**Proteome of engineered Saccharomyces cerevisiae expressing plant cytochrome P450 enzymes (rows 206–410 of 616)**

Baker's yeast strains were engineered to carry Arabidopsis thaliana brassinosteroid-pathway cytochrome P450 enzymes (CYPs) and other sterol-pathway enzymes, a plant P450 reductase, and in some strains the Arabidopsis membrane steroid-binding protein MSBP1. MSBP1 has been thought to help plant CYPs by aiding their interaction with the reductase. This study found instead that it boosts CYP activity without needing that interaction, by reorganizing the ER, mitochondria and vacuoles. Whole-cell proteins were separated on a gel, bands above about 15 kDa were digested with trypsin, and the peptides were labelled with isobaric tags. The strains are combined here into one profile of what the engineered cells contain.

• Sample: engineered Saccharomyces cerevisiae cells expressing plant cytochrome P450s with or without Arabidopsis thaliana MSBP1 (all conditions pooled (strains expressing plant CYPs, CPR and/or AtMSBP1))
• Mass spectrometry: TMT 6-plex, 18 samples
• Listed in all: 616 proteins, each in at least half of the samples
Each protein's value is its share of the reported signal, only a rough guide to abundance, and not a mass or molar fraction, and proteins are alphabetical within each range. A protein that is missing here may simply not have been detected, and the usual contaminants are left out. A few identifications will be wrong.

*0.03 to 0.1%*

| gene | protein |
| --- | --- |
| AAT2 | Aspartate aminotransferase, cytoplasmic |
| ACS2 | Acetyl-coenzyme A synthetase 2 |
| ADE2 | Phosphoribosylaminoimidazole carboxylase |
| ADK1 | Adenylate kinase |
| ADO1 | Adenosine kinase |
| AIM17 | Probable oxidoreductase AIM17 |
| ALD4 | Potassium-activated aldehyde dehydrogenase, mitochondrial |
| APE2 | Aminopeptidase 2, mitochondrial |
| ARA1 | D-arabinose dehydrogenase [NAD(P)+] heavy chain |
| ARG4 | Argininosuccinate lyase |
| ARO4 | Phospho-2-dehydro-3-deoxyheptonate aldolase, tyrosine-inhibited |
| BGL2 | Glucan 1,3-beta-glucosidase |
| BNA3 | Probable kynurenine--oxoglutarate transaminase BNA3 |
| COR1 | Cytochrome b-c1 complex subunit 1, mitochondrial |
| DLD3 | D-2-hydroxyglutarate--pyruvate transhydrogenase DLD3 |
| DUG1 | Cys-Gly metallodipeptidase DUG1 |
| EFB1 | Elongation factor 1-beta |
| ERG6 | Sterol 24-C-methyltransferase ERG6 |
| ERG9 | Squalene synthase ERG9 |
| GCY1 | Glycerol 2-dehydrogenase (NADP(+)) |
| GOR1 | Glyoxylate reductase 1 |
| GRS1 | Glycine--tRNA ligase 1, mitochondrial |
| HIS1 | ATP phosphoribosyltransferase |
| HIS5 | Histidinol-phosphate aminotransferase |
| IDH2 | Isocitrate dehydrogenase [NAD] subunit 2, mitochondrial |
| IDP1 | Isocitrate dehydrogenase [NADP], mitochondrial |
| ILS1 | Isoleucine--tRNA ligase, cytoplasmic |
| ILV2 | Acetolactate synthase catalytic subunit, mitochondrial |
| ILV3 | Dihydroxy-acid dehydratase, mitochondrial |
| KGD2 | Dihydrolipoyllysine-residue succinyltransferase component of 2-oxoglutarate dehydrogenase complex, mitochondrial |
| KIN1 | Serine/threonine protein kinase KIN1 |
| LAP3 | Cysteine proteinase 1, mitochondrial |
| LAT1 | Dihydrolipoyllysine-residue acetyltransferase component of pyruvate dehydrogenase complex, mitochondrial |
| LPD1 | Dihydrolipoyl dehydrogenase, mitochondrial |
| LSC2 | Succinate--CoA ligase [ADP-forming] subunit beta, mitochondrial |
| LYS1 | Saccharopine dehydrogenase [NAD(+), L-lysine-forming] |
| LYS9 | Saccharopine dehydrogenase [NADP(+), L-glutamate-forming] |
| MCR1 | NADH-cytochrome b5 reductase 2 |
| MES1 | Methionine--tRNA ligase, cytoplasmic |
| MVD1 | Diphosphomevalonate decarboxylase |
| NPT1 | Nicotinate phosphoribosyltransferase |
| PAB1 | Polyadenylate-binding protein, cytoplasmic and nuclear |
| PDB1 | Pyruvate dehydrogenase E1 component subunit beta, mitochondrial |
| PRE5 | Proteasome subunit alpha type-6 |
| RPL16A | Large ribosomal subunit protein uL13A |
| RPL19B/RPL19A | Large ribosomal subunit protein eL19 |
| RPL23B/RPL23A | Large ribosomal subunit protein uL14B |
| RPL27B/RPL27A | Large ribosomal subunit protein eL27B |
| RPL28 | Large ribosomal subunit protein uL15 |
| RPL33A/RPL33B | Large ribosomal subunit protein eL33A |
| RPL43B/RPL43A | Large ribosomal subunit protein eL43B |
| RPN1 | 26S proteasome regulatory subunit RPN1 |
| RPN3 | 26S proteasome regulatory subunit RPN3 |
| RPN6 | 26S proteasome regulatory subunit RPN6 |
| RPN8 | 26S proteasome regulatory subunit RPN8 |
| RPS19B/RPS19A | Small ribosomal subunit protein eS19B |
| RPS25A/RPS25B | Small ribosomal subunit protein eS25A |
| RPS7B | Small ribosomal subunit protein eS7B |
| SAM1 | S-adenosylmethionine synthase 1 |
| SES1 | Serine--tRNA ligase, cytoplasmic |
| SIS1 | Protein SIS1 |
| THR1 | Homoserine kinase |
| THS1 | Threonine--tRNA ligase, cytoplasmic |
| TMA19 | Translationally-controlled tumor protein homolog |
| TOM40 | Mitochondrial import receptor subunit TOM40 |
| TPS1 | Alpha,alpha-trehalose-phosphate synthase [UDP-forming] 56 kDa subunit |
| TRP5 | Tryptophan synthase |
| TYS1 | Tyrosine--tRNA ligase, cytoplasmic |
| UBA1 | Ubiquitin-activating enzyme E1 1 |
| VAS1 | Valine--tRNA ligase, mitochondrial |
| YPT1 | GTP-binding protein YPT1 |

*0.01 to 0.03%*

| gene | description |
| --- | --- |
| AAP1 | Alanine/arginine aminopeptidase |
| ADE12 | Adenylosuccinate synthetase |
| ADE16 | Bifunctional purine biosynthesis protein ADE16 |
| ADE4 | Amidophosphoribosyltransferase |
| ADH4 | Alcohol dehydrogenase 4 |
| ADH6 | NADP-dependent alcohol dehydrogenase 6 |
| ALD5 | Aldehyde dehydrogenase 5, mitochondrial |
| ARB1 | ABC transporter ATP-binding protein ARB1 |
| ARC1 | tRNA-aminoacylation cofactor ARC1 |
| ARG7 | Arginine biosynthesis bifunctional protein ArgJ, mitochondrial |
| ARI1/YGL039W | NADPH-dependent aldehyde reductase ARI1 |
| ARO3 | Phospho-2-dehydro-3-deoxyheptonate aldolase, phenylalanine-inhibited |
| ARP2 | Actin-related protein 2 |
| ARP3 | Actin-related protein 3 |
| ASN2 | Asparagine synthetase [glutamine-hydrolyzing] 2 |
| BAT2 | Branched-chain-amino-acid aminotransferase, cytosolic |
| BCY1 | cAMP-dependent protein kinase regulatory subunit |
| BNA6 | Nicotinate-nucleotide pyrophosphorylase [carboxylating] |
| CAM1 | Elongation factor 1-gamma 1 |
| CAR1 | Arginase |
| CAR2 | Ornithine aminotransferase |
| CCT4 | T-complex protein 1 subunit delta |
| CDC28 | Cyclin-dependent kinase 1 |
| CDC33 | Eukaryotic translation initiation factor 4E |
| CDC60 | Leucine--tRNA ligase, cytoplasmic |
| CHC1 | Clathrin heavy chain |
| COF1 | Cofilin |
| CPA2 | Carbamoyl phosphate synthase arginine-specific large chain |
| CRN1 | Coronin-like protein |
| CUB1 | Cu(2+) suppressing and bleomycin sensitive protein 1 |
| DED1 | ATP-dependent RNA helicase DED1 |
| DED81 | Asparagine--tRNA ligase, cytoplasmic |
| DPM1 | Dolichol-phosphate mannosyltransferase |
| EHT1 | Medium-chain fatty acid ethyl ester synthase/esterase 2 |
| ERG26 | Sterol-4-alpha-carboxylate 3-dehydrogenase ERG26, decarboxylating |
| ERG3 | Delta(7)-sterol 5(6)-desaturase ERG3 |
| FRD1 | Fumarate reductase 1 |
| FRS1 | Phenylalanine--tRNA ligase beta subunit |
| FUR1 | Uracil phosphoribosyltransferase |
| GCD11 | Eukaryotic translation initiation factor 2 subunit gamma |
| GLN4 | Glutamine--tRNA ligase |
| GLR1 | Glutathione reductase |
| GSF2 | Glucose-signaling factor 2 |
| GUA1 | GMP synthase [glutamine-hydrolyzing] |
| GUK1 | Guanylate kinase |
| GVP36 | Protein GVP36 |
| HCH1 | Hsp90 co-chaperone HCH1 |
| HOG1/SMK1 | Mitogen-activated protein kinase HOG1 |
| HRI1 | Protein HRI1 |
| HTB2/HTB1 | Histone H2B.2 |
| HXT7/HXT6 | High-affinity hexose transporter HXT7 |
| HYR1 | Glutathione peroxidase-like peroxiredoxin HYR1 |
| ILV1 | Threonine dehydratase, mitochondrial |
| KAP123 | Importin subunit beta-4 |
| KES1 | Oxysterol-binding protein homolog 4 |
| LSB3/YSC84 | LAS seventeen-binding protein 3 |
| LSC1 | Succinate--CoA ligase [ADP-forming] subunit alpha, mitochondrial |
| LYS2 | L-2-aminoadipate reductase |
| MDH1 | Malate dehydrogenase, mitochondrial |
| MET14 | Adenylyl-sulfate kinase |
| MET22 | 3'(2'),5'-bisphosphate nucleotidase |
| MIR1 | Mitochondrial phosphate carrier protein |
| MMF1 | Protein MMF1, mitochondrial |
| NOP1 | rRNA 2'-O-methyltransferase fibrillarin |
| NPL3 | Serine/arginine (SR)-type shuttling mRNA binding protein NPL3 |
| NQM1 | Transaldolase NQM1 |
| OAC1 | Mitochondrial oxaloacetate transport protein |
| OLE1 | Acyl-CoA desaturase 1 |
| OYE3 | NADPH dehydrogenase 3 |
| PAA1 | Polyamine N-acetyltransferase 1 |
| PCM1 | Phosphoacetylglucosamine mutase |
| PDX3 | Pyridoxamine 5'-phosphate oxidase |
| PMI40 | Mannose-6-phosphate isomerase |
| POM33 | Pore membrane protein of 33 kDa |
| PRE3 | Proteasome subunit beta type-1 |
| PRE6 | Proteasome subunit alpha type-4 |
| PRO2 | Gamma-glutamyl phosphate reductase |
| PUB1 | Nuclear and cytoplasmic polyadenylated RNA-binding protein PUB1 |
| PUP1 | Proteasome subunit beta type-2 |
| PUP2 | Proteasome subunit alpha type-5 |
| PUT2 | Delta-1-pyrroline-5-carboxylate dehydrogenase, mitochondrial |
| RET2 | Coatomer subunit delta |
| RNR2 | Ribonucleoside-diphosphate reductase small chain 1 |
| RPL15A/RPL15B | Large ribosomal subunit protein eL15A |
| RPN11 | Ubiquitin carboxyl-terminal hydrolase RPN11 |
| RPN2 | 26S proteasome regulatory subunit RPN2 |
| RPN5 | 26S proteasome regulatory subunit RPN5 |
| RPN7 | 26S proteasome regulatory subunit RPN7 |
| RPS12 | Small ribosomal subunit protein eS12 |
| RPS1A | Small ribosomal subunit protein eS1A |
| RPS26B | Small ribosomal subunit protein eS26B |
| RPS27B/RPS27A | Small ribosomal subunit protein eS27B |
| RPS29B | Small ribosomal subunit protein uS14B |
| RPS30B/RPS30A | Small ribosomal subunit protein eS30B |
| RPT1 | 26S proteasome regulatory subunit 7 homolog |
| RPT6 | 26S proteasome regulatory subunit 8 homolog |
| RTN1 | Reticulon-like protein 1 |
| SAC6 | Fimbrin |
| SCL1 | Proteasome subunit alpha type-1 |
| SEC23 | Protein transport protein SEC23 |
| SEC27 | Coatomer subunit beta' |
| SER1 | Phosphoserine aminotransferase |
| SHM1 | Serine hydroxymethyltransferase, mitochondrial |
| SOL4 | 6-phosphogluconolactonase 4 |
| SPE3 | Spermidine synthase SPE3 |
| SSE2 | Heat shock protein homolog SSE2 |
| SUP35 | Eukaryotic peptide chain release factor GTP-binding subunit |
| TIF35 | Eukaryotic translation initiation factor 3 subunit G |
| TOM70 | Mitochondrial import receptor subunit TOM70 |
| TPS2 | Trehalose-phosphatase |
| TRP2 | Anthranilate synthase component 1 |
| TRP3 | Multifunctional tryptophan biosynthesis protein |
| TUB2 | Tubulin beta chain |
| TUP1 | General transcriptional corepressor TUP1 |
| UGA1 | 4-aminobutyrate aminotransferase |
| UTP9 | U3 small nucleolar RNA-associated protein 9 |
| VMA13 | V-type proton ATPase subunit H |
| VMA5 | V-type proton ATPase subunit C |
| VPS1 | Vacuolar protein sorting-associated protein 1 |
| VTC4 | Vacuolar transporter chaperone complex subunit 4 |
| YFH7 | ATP-dependent kinase YFH7 |
| YML131W | Uncharacterized membrane protein YML131W |
| YMR099C | Glucose-6-phosphate 1-epimerase |
| YMR315W | Uncharacterized protein YMR315W |
| YNK1 | Nucleoside diphosphate kinase |
| YPL225W | Protein PBDC1 homolog |
| YPR127W | Putative pyridoxal reductase |
| ZUO1 | Zuotin |

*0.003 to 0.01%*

| gene name | protein name |
| --- | --- |
| CCT6 | T-complex protein 1 subunit zeta |
| IMD3/IMD2/IMD4 | Inosine-5'-monophosphate dehydrogenase 3 |
| RAS2 | Ras-like protein 2 |
| SCP160 | Protein SCP160 |
| SER33 | D-3-phosphoglycerate dehydrogenase 2 |
| YHI9 | Uncharacterized isomerase YHI9 |